Mus musculus Slc25a3 – Solute carrier family 25 member 3 (entries 1 to 292 of 584)

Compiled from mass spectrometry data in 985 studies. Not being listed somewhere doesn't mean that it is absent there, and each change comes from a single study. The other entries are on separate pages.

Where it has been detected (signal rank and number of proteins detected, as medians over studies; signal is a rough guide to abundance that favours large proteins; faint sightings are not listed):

  gastric epithelial cells  no. 14 of 4400 (1 study)
  hepatoma cells  no. 30 of 8600 (1 study)
  hippocampal neurons  no. 36 of 7300 (2 studies, 24 to 48)
  dorsal root ganglion  no. 46 of 7900 (3 studies, 23 to 240)
  small intestine epithelium  no. 35 of 4200 (2 studies)
  intestinal epithelial cells  no. 46 of 7300 (1 study)
  forebrain excitatory neurons  no. 40 of 4700 (1 study)
  stomach  no. 52 of 7700 (3 studies, 18 to 120)
  gonadal white adipocytes  no. 57 of 7600 (1 study)
  right ventricle  no. 46 of 4800 (4 studies, 21 to 150)
  left ventricle  no. 48 of 4600 (7 studies, 21 to 190)
  MEF cells  no. 52 of 5100 (1 study)
  GT1-7 cells  no. 45 of 3700 (1 study)
  pancreatic islets  no. 59 of 5500 (7 studies, 32 to 340)
  C2C12 myotubes  no. 49 of 3700 (4 studies, 33 to 200)
  cancer-associated fibroblasts  no. 60 of 5500 (1 study)
  primary neurons  no. 59 of 5000 (2 studies, 38 to 80)
  embryonic heart ventricle  no. 19 of 500 (1 study)
  brain endothelial cells  no. 48 of 3100 (7 studies, 27 to 420)
  corpus callosum  no. 66 of 5100 (2 studies, 60 to 71)
  glomeruli  no. 98 of 9700 (1 study)
  IMG microglial cells  no. 92 of 7700 (2 studies, 41 to 140)
  kidney  no. 73 of 4600 (29 studies, middle half 38 to 140)
  brainstem  no. 76 of 5000 (2 studies, 57 to 96)
  left atrium  no. 80 of 5300 (2 studies, 34 to 130)
  hypothalamus  no. 70 of 3900 (9 studies, middle half 59 to 92)
  large intestine  no. 96 of 7300 (1 study)
  Neuro-2a cells  no. 82 of 5200 (4 studies, 47 to 160)
  Hepa 1-6 cells  no. 100 of 7800 (1 study)
  right atrium  no. 86 of 5500 (2 studies, 30 to 140)
  heart  no. 68 of 3300 (40 studies, middle half 36 to 96)
  lymph node fibroblastic reticular cells  no. 62 of 2800 (1 study)
  heart infarct border zone  no. 64 of 2900 (1 study)
  thalamus  no. 88 of 5200 (2 studies, 72 to 100)
  cardiomyocytes  no. 48 of 1600 (4 studies, 36 to 150)
  spinal cord  no. 70 of 3300 (6 studies, 28 to 540)
  extensor digitorum longus muscle  no. 72 of 3400 (2 studies, 67 to 76)
  distal colon  no. 96 of 6000 (1 study)
  proximal colon  no. 96 of 5900 (1 study)
  spinal cord macrophages  no. 110 of 8400 (1 study)
  neural retina  no. 99 of 6200 (2 studies, 94 to 100)
  tenocytes  no. 100 of 6200 (1 study)
  MIN6 cells  no. 96 of 5600 (2 studies, 56 to 140)
  heart left ventricle  no. 66 of 2500 (8 studies, middle half 49 to 84)
  soleus muscle  no. 71 of 2700 (9 studies, middle half 50 to 130)
  colon epithelial cells  no. 94 of 4700 (5 studies, 48 to 220)
  glomerulus  no. 89 of 4200 (5 studies, 10 to 1100)
  aortic root  no. 68 of 2400 (1 study)
  hippocampal graft (Homo sapiens with Mus musculus)  no. 120 of 7600 (1 study)
  sperm  no. 90 of 4200 (3 studies, 44 to 190)
  podocytes  no. 100 of 5500 (2 studies, 100 to 110)
  retina  no. 79 of 3000 (16 studies, middle half 62 to 210)
  prefrontal cortex  no. 110 of 5600 (4 studies, 92 to 150)
  cerebellum  no. 87 of 3400 (13 studies, middle half 46 to 150)
  medial prefrontal cortex  no. 75 of 2400 (1 study)
  cardiac outflow tract  no. 120 of 6200 (1 study)
  cortical neurons  no. 110 of 5100 (8 studies, middle half 74 to 200)
  cultured hippocampal neurons  no. 100 of 4400 (1 study)
  microglia  no. 120 of 5600 (10 studies, middle half 92 to 310)
  ventral mesencephalon  no. 59 of 1500 (1 study)
  hippocampal CA pyramidal cell layer  no. 96 of 3800 (1 study)
  AML12 cells  no. 100 of 4100 (3 studies, 95 to 140)
  CGR8 cells  no. 130 of 6000 (1 study)
  paw skin  no. 140 of 6900 (2 studies, 110 to 170)
  hippocampus  no. 110 of 4100 (49 studies, middle half 68 to 200)
  quadriceps muscle  no. 93 of 3100 (3 studies, 64 to 180)
  osteoclasts  no. 100 of 3400 (1 study)
  ovary  no. 140 of 6900 (2 studies, 130 to 160)
  late 2-cell embryo  no. 120 of 5200 (2 studies, 100 to 150)
  calvarial osteoblasts  no. 120 of 4800 (1 study)
  kidney (Mus musculus with Mouse kidney parvovirus)  no. 81 of 2100 (1 study)
  reprogrammed hepatocytes  no. 110 of 3800 (1 study)
  late 1-cell embryo  no. 130 of 5200 (2 studies, 100 to 150)
  sciatic nerve  no. 140 of 6400 (5 studies, 120 to 600)
  muscle-tendon junction  no. 100 of 3400 (1 study)
  gastrocnemius muscle  no. 88 of 2300 (8 studies, middle half 72 to 110)
  circle of Willis  no. 120 of 4000 (1 study)
  EpH4 cells  no. 78 of 1800 (1 study)
  caudate putamen  no. 71 of 1500 (1 study)
  mesangial cells  no. 110 of 3500 (1 study)
  primary myoblasts  no. 140 of 5000 (2 studies, 110 to 160)
  bone marrow-derived dendritic cells (Mus musculus with Murine coronavirus)  no. 96 of 2600 (1 study)
  skeletal muscle fibers  no. 78 of 1700 (2 studies, 45 to 110)
  kidney tubules  no. 150 of 6100 (2 studies, 120 to 180)
  skeletal muscle  no. 110 of 3000 (18 studies, middle half 72 to 160)
  cortico-hippocampal neurons  no. 120 of 3800 (1 study)
  intestinal organoids  no. 130 of 4600 (3 studies, 110 to 270)
  activated B cells  no. 170 of 7800 (2 studies, 110 to 240)
  medial forebrain bundle  no. 76 of 1500 (1 study)
  colon epithelium (Mus musculus with Citrobacter rodentium)  no. 160 of 6300 (1 study)
  cortex  no. 100 of 2500 (5 studies, 50 to 420)
  hepatocytes  no. 120 of 3600 (6 studies, 75 to 590)
  cone photoreceptors  no. 68 of 1100 (1 study)
  striatum  no. 140 of 4700 (11 studies, middle half 92 to 180)
  bEnd.3 cells  no. 150 of 5300 (2 studies, 67 to 240)
  glomerular endothelial cells  no. 130 of 4000 (1 study)
  adipose tissue  no. 170 of 6500 (1 study)
  brain  no. 140 of 4400 (46 studies, middle half 80 to 230)
  cerebral cortex  no. 140 of 4400 (16 studies, middle half 82 to 350)
  Y1 cells  no. 130 of 3400 (1 study)
  embryonic fibroblasts  no. 150 of 4800 (26 studies, middle half 89 to 250)
  hematopoietic progenitor cells  no. 180 of 6600 (1 study)
  LLC cells  no. 160 of 5500 (1 study)
  bone marrow-derived macrophages (Mus musculus with Mycobacterium avium)  no. 100 of 2100 (1 study)
  γδT17 cells  no. 170 of 6100 (1 study)
  inhibitory forebrain neurons  no. 140 of 3800 (1 study)
  triceps brachii muscle  no. 100 of 2000 (1 study)
  fibroblasts  no. 180 of 6400 (2 studies, 130 to 230)
  superior mesenteric artery  no. 110 of 2400 (1 study)
  cortical cultures  no. 150 of 4200 (1 study)
  bone marrow-derived dendritic cells  no. 120 of 2900 (2 studies, 110 to 140)
  splenic red pulp macrophages  no. 190 of 6400 (1 study)
  MPC3 cells  no. 120 of 2500 (1 study)
  leukemia stem cells  no. 180 of 6100 (2 studies)
  preosteoclasts  no. 180 of 5600 (1 study)
  granulosa cells  no. 130 of 3200 (1 study)
  subcutaneous adipose tissue  no. 190 of 6200 (2 studies, 110 to 260)
  colon  no. 140 of 3400 (11 studies, middle half 120 to 360)
  mixed forebrain culture  no. 140 of 3300 (1 study)
  spermatocytes  no. 200 of 7000 (1 study)
  dentate gyrus granule cell layer  no. 150 of 3700 (1 study)
  suprachiasmatic nucleus  no. 94 of 1500 (1 study)
  marginal zone B cells  no. 170 of 4900 (1 study)
  astrocytes  no. 200 of 6800 (2 studies, 120 to 290)
  splenic marginal zone B cells  no. 170 of 4900 (1 study)
  cultured microglia  no. 210 of 7000 (1 study)
  embryo  no. 180 of 5400 (2 studies, 120 to 240)
  spleen B cells  no. 190 of 5900 (2 studies, 180 to 200)
  cortical cultures (Mus musculus with Human alphaherpesvirus 1)  no. 160 of 4100 (1 study)
  LM3 cells  no. 190 of 5800 (1 study)
  tibialis anterior muscle  no. 110 of 1900 (4 studies, 72 to 160)
  Pfa1 cells  no. 160 of 4100 (1 study)
  CLU177 cells  no. 170 of 4100 (1 study)
  muscle stem cells  no. 200 of 5900 (2 studies, 190 to 200)
  cortical astrocytes  no. 160 of 3900 (2 studies, 140 to 190)
  subcutaneous white adipose tissue  no. 210 of 6100 (3 studies, 130 to 230)
  fetal liver HSPCs  no. 170 of 3800 (1 study)
  ventral tegmental area  no. 160 of 3200 (1 study)
  bone marrow  no. 190 of 4400 (4 studies, 110 to 260)
  N9 microglia  no. 220 of 6300 (1 study)
  Pfa1 embryonic fibroblasts  no. 120 of 1900 (1 study)
  germinal vesicle oocytes  no. 180 of 3800 (2 studies, 110 to 240)
  primary hepatocytes  no. 200 of 4900 (2 studies, 140 to 260)
  dentate gyrus  no. 180 of 3800 (2 studies, 25 to 330)
  cornea (Mus musculus with Homo sapiens)  no. 83 of 830 (1 study)
  C2C12 cells  no. 230 of 6100 (2 studies, 99 to 350)
  cerebral microvessels  no. 140 of 2300 (1 study)
  spleen  no. 220 of 6000 (12 studies, middle half 160 to 440)
  thoracic aorta  no. 190 of 4400 (2 studies, 100 to 280)
  RIL-175 cells  no. 130 of 1900 (1 study)
  motor cortex  no. 130 of 2100 (1 study)
  thymus  no. 260 of 7800 (3 studies, 99 to 270)
  gonadal adipose tissue  no. 240 of 6400 (1 study)
  muscle  no. 180 of 3500 (3 studies, 100 to 230)
  head  no. 230 of 5800 (1 study)
  gastruloids  no. 210 of 5000 (1 study)
  spinal cord stem cell cultures  no. 210 of 4900 (1 study)
  Purkinje cells  no. 160 of 2600 (1 study)
  natural killer cells  no. 210 of 4600 (2 studies)
  CD8+ T cells  no. 250 of 6500 (15 studies, middle half 190 to 350)
  BMA3.1A7 cells  no. 230 of 5500 (1 study)
  trachea  no. 110 of 1300 (1 study)
  lung  no. 220 of 5000 (21 studies, middle half 150 to 460)
  MII oocytes  no. 190 of 3800 (4 studies, 100 to 480)
  CT26 cells  no. 140 of 2100 (1 study)
  naive CD8+ T cells  no. 210 of 4700 (2 studies, 160 to 270)
  pulmonary artery smooth muscle cells  no. 150 of 2200 (1 study)
  flexor digitorum brevis muscle  no. 130 of 1700 (1 study)
  brown adipose tissue  no. 200 of 3800 (12 studies, middle half 160 to 230)
  pancreas  no. 220 of 4800 (4 studies, 190 to 260)
  diaphragm  no. 250 of 6100 (1 study)
  cortical thymic epithelial cells  no. 180 of 2900 (1 study)
  pancreatic cancer cells  no. 280 of 7100 (1 study)
  visceral adipose tissue  no. 260 of 6300 (2 studies, 140 to 380)
  NIH-3T3 cells  no. 220 of 4600 (8 studies, middle half 170 to 270)
  cortical GFP-negative cells  no. 210 of 3900 (2 studies, 160 to 260)
  Hoxb8-FL cells  no. 170 of 2600 (1 study)
  pancreatic cancer organoids  no. 240 of 5100 (1 study)
  olfactory bulb  no. 200 of 3600 (3 studies, 70 to 210)
  blastocyst  no. 220 of 4200 (5 studies, 87 to 300)
  ileum  no. 140 of 1600 (3 studies, 110 to 410)
  nucleus pulposus  no. 220 of 4300 (1 study)
  skin fibroblasts  no. 250 of 5400 (1 study)
  small cell lung cancer cells  no. 270 of 5700 (1 study)
  NCU10K cells  no. 210 of 3600 (1 study)
  liver sinusoidal endothelial cells  no. 290 of 6500 (1 study)
  oocytes  no. 190 of 2800 (6 studies, 50 to 310)
  frontal cortex  no. 240 of 4200 (3 studies, 74 to 390)
  cytotoxic T cells  no. 300 of 6600 (5 studies, 280 to 540)
  mIMCD-3 cells  no. 260 of 5100 (2 studies, 200 to 320)
  MH22a cells  no. 290 of 6300 (1 study)
  Th17 cells  no. 250 of 4600 (2 studies, 180 to 310)
  E0771 cells  no. 280 of 6000 (1 study)
  somites  no. 320 of 7500 (1 study)
  spermatogonia  no. 290 of 5900 (2 studies, 220 to 360)
  back skin  no. 230 of 3600 (1 study)
  rectus femoris muscle  no. 200 of 2700 (1 study)
  anterior presomitic mesoderm  no. 340 of 7500 (1 study)
  Paneth cells  no. 270 of 4600 (1 study)
  neuroblastoma tumor  no. 360 of 8200 (2 studies, 190 to 530)
  bone marrow-derived macrophages  no. 240 of 3600 (13 studies, middle half 170 to 320)
  CD4+ T cells  no. 310 of 6100 (9 studies, middle half 150 to 390)
  liver  no. 270 of 4500 (94 studies, middle half 190 to 390)
  bone marrow monocytes  no. 260 of 4100 (1 study)
  embryonic cerebral cortex  no. 320 of 6200 (2 studies, 300 to 340)
  T cells  no. 290 of 5100 (4 studies, 210 to 410)
  peritoneal macrophages  no. 340 of 6800 (1 study)
  colon (Mus musculus with Citrobacter rodentium)  no. 280 of 4700 (1 study)
  TtT/GF cells  no. 180 of 2000 (1 study)
  neural progenitor cells  no. 260 of 4000 (2 studies, 210 to 320)
  jejunum  no. 280 of 4500 (4 studies, 63 to 330)
  spinal cord neural stem cells  no. 310 of 5400 (1 study)
  small intestine  no. 300 of 5200 (3 studies, 100 to 480)
  lung fibroblasts  no. 350 of 7100 (1 study)
  heart endothelial cells  no. 120 of 820 (1 study)
  lymph node T cells  no. 360 of 7000 (1 study)
  Paneth cells (Mus musculus with Salmonella enterica)  no. 290 of 4600 (1 study)
  embryonic stem cells  no. 300 of 4900 (26 studies, middle half 210 to 500)
  kidney glomerulus  no. 400 of 8800 (1 study)
  nucleus accumbens  no. 180 of 1700 (4 studies, 100 to 360)
  tail tendon  no. 210 of 2300 (1 study)
  muscle satellite cells  no. 230 of 2700 (1 study)
  rod photoreceptors  no. 140 of 1100 (1 study)
  J774A.1 cells (Mus musculus with Mycobacterium smegmatis)  no. 87 of 390 (1 study)
  submandibular gland  no. 280 of 3900 (1 study)
  Hoxb8-derived macrophages  no. 320 of 5100 (2 studies, 290 to 350)
  blood progenitor cells  no. 410 of 8300 (1 study)
  activated T cells  no. 210 of 2300 (1 study)
  intestinal smooth muscle  no. 140 of 960 (1 study)
  alveolar macrophages  no. 280 of 4000 (1 study)
  blood myeloid cells  no. 350 of 6000 (1 study)
  Hoxb8-derived neutrophils  no. 290 of 3900 (1 study)
  hippocampal slice culture  no. 200 of 1800 (1 study)
  blood basophils  no. 290 of 3700 (1 study)
  J774A.1 cells  no. 270 of 3200 (2 studies, 94 to 440)
  intestinal villus  no. 150 of 1000 (1 study)
  BV-2 cells  no. 370 of 6000 (5 studies, 170 to 530)
  MutuDC cells  no. 390 of 6400 (1 study)
  cecum  no. 310 of 4200 (1 study)
  kidney cortex  no. 200 of 1700 (2 studies, 130 to 270)
  posterior presomitic mesoderm  no. 420 of 7400 (1 study)
  macrophages  no. 360 of 5500 (2 studies, 140 to 590)
  peritoneal mast cells  no. 340 of 4700 (1 study)
  forepaw  no. 290 of 3500 (1 study)
  embryo head  no. 430 of 7400 (1 study)
  testis  no. 370 of 5500 (8 studies, middle half 200 to 450)
  ileum (Mus musculus with Schistosoma mansoni)  no. 160 of 1100 (1 study)
  Ba/F3 cells  no. 350 of 4900 (3 studies, 350 to 430)
  intestine  no. 400 of 6000 (4 studies, 200 to 560)
  lung tumor-derived cells  no. 220 of 1800 (1 study)
  B16 cells  no. 390 of 5600 (1 study)
  immortalized macrophages  no. 310 of 3400 (2 studies, 160 to 450)
  splenic CD4+ T cells  no. 220 of 1700 (1 study)
  pericytes  no. 380 of 5000 (1 study)
  B16-F10 cells  no. 460 of 7400 (1 study)
  RAW264.7 cells  no. 330 of 3800 (6 studies, 150 to 610)
  T-cell blasts  no. 340 of 4100 (1 study)
  retinal progenitor cells  no. 390 of 4700 (1 study)
  peritoneal exudate cells  no. 390 of 4700 (1 study)
  skeletal muscle endothelial cells  no. 160 of 810 (1 study)
  AML cells  no. 430 of 5600 (1 study)
  Hoxb8 progenitor cells  no. 400 of 4800 (1 study)
  alveolar type 2 cells  no. 360 of 3700 (1 study)
  NSC-34 cells  no. 460 of 6300 (1 study)
  activated splenocytes  no. 420 of 5000 (1 study)
  kidney medullary cells  no. 380 of 4200 (1 study)
  round spermatids  no. 480 of 6100 (2 studies, 460 to 500)
  skin  no. 320 of 2600 (4 studies, 180 to 1200)
  cornea  no. 200 of 1000 (2 studies, 75 to 320)
  aortic arch  no. 260 of 1700 (3 studies, 120 to 900)
  morula  no. 310 of 2400 (4 studies, 120 to 560)
  B cells  no. 500 of 6000 (3 studies, 79 to 700)
  lung tumor  no. 450 of 5000 (2 studies, 330 to 580)
  carotid artery  no. 110 of 300 (1 study)
  lung adenocarcinoma cells  no. 480 of 5500 (1 study)
  monocytic MDSCs  no. 280 of 1900 (1 study)
  liver-recruited macrophages  no. 450 of 4600 (1 study)
  preCFU-E bone marrow progenitors  no. 440 of 4400 (1 study)
  intestinal juice  no. 130 of 360 (1 study)
  epididymal white adipose tissue  no. 470 of 4800 (5 studies, 200 to 690)
  lung endothelial cells  no. 200 of 900 (1 study)
  aorta  no. 410 of 3600 (5 studies, 200 to 590)
  neural stem cells  no. 440 of 4000 (3 studies, 140 to 520)
  small mesenteric artery  no. 230 of 1100 (1 study)
  prostate  no. 390 of 3100 (2 studies, 360 to 420)
  metaphase II oocytes  no. 280 of 1600 (1 study)
  pancreatic epithelial cells  no. 520 of 5400 (1 study)
  plantaris muscle  no. 120 of 300 (1 study)
  bone marrow inflammatory monocytes  no. 590 of 6700 (1 study)
  bone marrow neutrophils  no. 440 of 3700 (4 studies, 320 to 730)
  activated CD4+ T cells  no. 500 of 4600 (2 studies, 390 to 600)
  lens  no. 410 of 3100 (2 studies, 320 to 490)